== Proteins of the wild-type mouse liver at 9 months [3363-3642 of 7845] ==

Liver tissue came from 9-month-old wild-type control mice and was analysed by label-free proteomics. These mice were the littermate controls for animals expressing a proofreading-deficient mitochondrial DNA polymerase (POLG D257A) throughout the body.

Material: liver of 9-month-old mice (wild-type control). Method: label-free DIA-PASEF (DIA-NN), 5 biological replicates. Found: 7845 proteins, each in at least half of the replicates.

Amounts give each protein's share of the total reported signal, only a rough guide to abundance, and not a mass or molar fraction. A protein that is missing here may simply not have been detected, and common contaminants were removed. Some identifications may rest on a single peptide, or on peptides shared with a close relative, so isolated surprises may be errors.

3363. Pde2a | 20 ppm
3364. Tpd52 | 20 ppm
3365. Stat6 | 20 ppm
3366. S100a11 | 20 ppm
3367. Dock7 | 20 ppm
3368. Myo9b | 20 ppm
3369. Wdfy1 | 20 ppm
3370. Trappc1 | 20 ppm
3371. Rbm27 | 20 ppm
3372. Xpot | 20 ppm
3373. Pgm5 | 20 ppm
3374. Ppbp | 20 ppm
3375. Tma7 | 20 ppm
3376. Ppef2 | 19 ppm
3377. Tmed2 | 19 ppm
3378. Tubb3 | 19 ppm
3379. Pea15 | 19 ppm
3380. Yap1 | 19 ppm
3381. H2-Ab1 | 19 ppm
3382. Daam1 | 19 ppm
3383. Itga7 | 19 ppm
3384. Sh3bgrl3 | 19 ppm
3385. Ppp4r2 | 19 ppm
3386. Gtpbp1 | 19 ppm
3387. Phldb2 | 19 ppm
3388. Exoc3 | 19 ppm
3389. Aamdc | 19 ppm
3390. Atg16l1 | 19 ppm
3391. Mgat2 | 19 ppm
3392. Cd44 | 19 ppm
3393. Rad23a | 19 ppm
3394. Rab43 | 19 ppm
3395. Oxr1 | 19 ppm
3396. Slc25a17 | 19 ppm
3397. Cert1 | 19 ppm
3398. Usp8 | 19 ppm
3399. Mical1 | 19 ppm
3400. Tradd | 19 ppm
3401. Denr | 19 ppm
3402. Pkn1 | 19 ppm
3403. Ubxn4 | 19 ppm
3404. Lig3 | 19 ppm
3405. Msh6 | 19 ppm
3406. Actr10 | 19 ppm
3407. Coq4 | 19 ppm
3408. Wdr44 | 19 ppm
3409. Optn | 19 ppm
3410. Adck5 | 19 ppm
3411. Adprh | 19 ppm
3412. Crlf3 | 19 ppm
3413. Bdh2 | 19 ppm
3414. Tsg101 | 19 ppm
3415. Rexo2 | 19 ppm
3416. Ptpn12 | 19 ppm
3417. Aup1 | 19 ppm
3418. Ptprf | 19 ppm
3419. Gsk3b | 19 ppm
3420. Rraga | 19 ppm
3421. Map1s | 19 ppm
3422. Rab5a | 19 ppm
3423. Coq10a | 19 ppm
3424. Brix1 | 19 ppm
3425. Lsm3 | 19 ppm
3426. Fnbp1 | 19 ppm
3427. Zfp638 | 19 ppm
3428. Timm17b | 19 ppm
3429. Vav1 | 19 ppm
3430. Cwf19l1 | 19 ppm
3431. Ate1 | 19 ppm
3432. Ncoa5 | 19 ppm
3433. Mrpl18 | 19 ppm
3434. Galns | 19 ppm
3435. Orm1 | 19 ppm
3436. Synpo2 | 19 ppm
3437. Fhl1 | 19 ppm
3438. Plcg2 | 19 ppm
3439. Pkn2 | 19 ppm
3440. Mrpl49 | 19 ppm
3441. Sco2 | 19 ppm
3442. Lnpk | 19 ppm
3443. Sirpa | 19 ppm
3444. Map7 | 19 ppm
3445. Psmd10 | 19 ppm
3446. Itga2b | 19 ppm
3447. Ca8 | 19 ppm
3448. Lsm14a | 19 ppm
3449. Prpf38b | 19 ppm
3450. Gosr1 | 19 ppm
3451. Iba57 | 19 ppm
3452. Pla2g12b | 19 ppm
3453. Lgalsl | 19 ppm
3454. Rabep1 | 19 ppm
3455. Chmp1a | 19 ppm
3456. Wdfy4 | 19 ppm
3457. Nipbl | 19 ppm
3458. Bop1 | 19 ppm
3459. Igfals | 19 ppm
3460. Stx7 | 18 ppm
3461. Psph | 18 ppm
3462. Lsm6 | 18 ppm
3463. Ubfd1 | 18 ppm
3464. Xpo5 | 18 ppm
3465. Prkcd | 18 ppm
3466. Pithd1 | 18 ppm
3467. Arhgap18 | 18 ppm
3468. Rras2 | 18 ppm
3469. Pank1 | 18 ppm
3470. Enpp3 | 18 ppm
3471. Pex7 | 18 ppm
3472. Sf3b5 | 18 ppm
3473. Phykpl | 18 ppm
3474. Tacc2 | 18 ppm
3475. Wfs1 | 18 ppm
3476. Kdsr | 18 ppm
3477. Gal3st4 | 18 ppm
3478. Hexim1 | 18 ppm
3479. Zfr | 18 ppm
3480. Epm2aip1 | 18 ppm
3481. Srp14 | 18 ppm
3482. Chchd1 | 18 ppm
3483. Rin3 | 18 ppm
3484. Focad | 18 ppm
3485. Nfkb1 | 18 ppm
3486. Slc33a1 | 18 ppm
3487. Tmprss6 | 18 ppm
3488. Scamp1 | 18 ppm
3489. Itih3 | 18 ppm
3490. Snf8 | 18 ppm
3491. Atpaf1 | 18 ppm
3492. mt-Co3 | 18 ppm
3493. Xab2 | 18 ppm
3494. Ppp1cb | 18 ppm
3495. Myef2 | 18 ppm
3496. Stk38 | 18 ppm
3497. Guf1 | 18 ppm
3498. Tmod1 | 18 ppm
3499. Vps51 | 18 ppm
3500. Tspo | 18 ppm
3501. Slc2a9 | 18 ppm
3502. Arfgap1 | 18 ppm
3503. Cox7a2l | 18 ppm
3504. Epb41l5 | 18 ppm
3505. Npc1 | 18 ppm
3506. Hmgb3 | 18 ppm
3507. Timmdc1 | 18 ppm
3508. Sh3kbp1 | 18 ppm
3509. Atg5 | 18 ppm
3510. Gpat3 | 18 ppm
3511. Camk2d | 18 ppm
3512. Rbm4b | 18 ppm
3513. Nup50 | 18 ppm
3514. Otud6b | 18 ppm
3515. Ybx3 | 18 ppm
3516. Mcm7 | 18 ppm
3517. Sdsl | 18 ppm
3518. Tubg1 | 18 ppm
3519. Snrpg | 18 ppm
3520. Inpp5f | 18 ppm
3521. Ube2g1 | 18 ppm
3522. Mrpl43 | 18 ppm
3523. Nup54 | 18 ppm
3524. Rabgap1 | 18 ppm
3525. Wbp11 | 18 ppm
3526. Prps1l1 | 18 ppm
3527. Rasa3 | 18 ppm
3528. Sgk3 | 18 ppm
3529. Krt7 | 18 ppm
3530. Btd | 18 ppm
3531. Cadm1 | 18 ppm
3532. Fmnl1 | 18 ppm
3533. Mid1ip1 | 18 ppm
3534. Gbp3 | 18 ppm
3535. C2cd2l | 18 ppm
3536. Ccdc6 | 18 ppm
3537. Me2 | 18 ppm
3538. Rheb | 18 ppm
3539. Acyp2 | 18 ppm
3540. Gjb2 | 18 ppm
3541. Pard3 | 18 ppm
3542. Mrps14 | 18 ppm
3543. Gpat4 | 17 ppm
3544. Adpgk | 17 ppm
3545. Lsp1 | 17 ppm
3546. Gpihbp1 | 17 ppm
3547. Phf5a | 17 ppm
3548. Rabl6 | 17 ppm
3549. Smim20 | 17 ppm
3550. Rae1 | 17 ppm
3551. Ppp4r1 | 17 ppm
3552. Dmtn | 17 ppm
3553. Cacna2d1 | 17 ppm
3554. Trip10 | 17 ppm
3555. Col19a1 | 17 ppm
3556. Itgad | 17 ppm, seen in 3 of 5
3557. Ncor1 | 17 ppm
3558. Mroh1 | 17 ppm
3559. Galnt1 | 17 ppm
3560. Wdr33 | 17 ppm
3561. F13a1 | 17 ppm
3562. Tatdn1 | 17 ppm
3563. Coa3 | 17 ppm
3564. Mcm5 | 17 ppm
3565. Tapbpl | 17 ppm
3566. Prxl2b | 17 ppm
3567. Slc25a46 | 17 ppm
3568. Cog3 | 17 ppm
3569. Baiap2l1 | 17 ppm
3570. Ube2h | 17 ppm
3571. Dok1 | 17 ppm
3572. Synrg | 17 ppm
3573. Rptor | 17 ppm
3574. Rrp12 | 17 ppm
3575. Ubr5 | 17 ppm
3576. Etfrf1 | 17 ppm
3577. Slc39a14 | 17 ppm
3578. Med14 | 17 ppm
3579. Prcc | 17 ppm
3580. Cpsf2 | 17 ppm
3581. Fbxo6 | 17 ppm
3582. Riox2 | 17 ppm
3583. Ints1 | 17 ppm
3584. Dnajc19 | 17 ppm
3585. Aak1 | 17 ppm
3586. Serpina3m | 17 ppm
3587. Cmc2 | 17 ppm
3588. Lhpp | 17 ppm
3589. Mios | 17 ppm
3590. Mtmr1 | 17 ppm
3591. Ggct | 17 ppm
3592. Gemin5 | 17 ppm
3593. Csnk2a2 | 17 ppm
3594. Bccip | 17 ppm
3595. Cd99 | 17 ppm
3596. Vamp3 | 17 ppm
3597. Zw10 | 17 ppm
3598. Sdr42e1 | 17 ppm
3599. Plod1 | 17 ppm
3600. Necap2 | 17 ppm
3601. Nptn | 17 ppm
3602. Pbrm1 | 17 ppm
3603. Fam3c | 17 ppm
3604. Dpysl3 | 17 ppm
3605. Larp1b | 17 ppm
3606. Osbpl11 | 17 ppm
3607. Pes1 | 17 ppm
3608. Hpn | 17 ppm
3609. Igkv1-117 | 17 ppm
3610. Dop1b | 17 ppm
3611. Papola | 17 ppm
3612. Bag1 | 17 ppm
3613. Unc45a | 17 ppm
3614. Thumpd3 | 17 ppm
3615. Itgb3 | 17 ppm
3616. Ube4b | 17 ppm
3617. Oga | 17 ppm
3618. Dhx58 | 17 ppm
3619. F12 | 17 ppm
3620. Pf4 | 17 ppm
3621. Gatb | 17 ppm
3622. Mtif2 | 17 ppm
3623. Osgep | 17 ppm
3624. Pdcd11 | 17 ppm
3625. Zbtb8os | 16 ppm
3626. Clasp2 | 16 ppm
3627. C9 | 16 ppm
3628. Pla2g6 | 16 ppm
3629. Rusf1 | 16 ppm
3630. Wdr26 | 16 ppm
3631. Abcb6 | 16 ppm
3632. Phf3 | 16 ppm
3633. Bnip3l | 16 ppm
3634. Mgmt | 16 ppm
3635. Stab1 | 16 ppm
3636. Lemd2 | 16 ppm
3637. Arvcf | 16 ppm
3638. Slc30a9 | 16 ppm
3639. Tmem97 | 16 ppm
3640. Mrpl35 | 16 ppm
3641. Slc10a1 | 16 ppm
3642. Sqstm1 | 16 ppm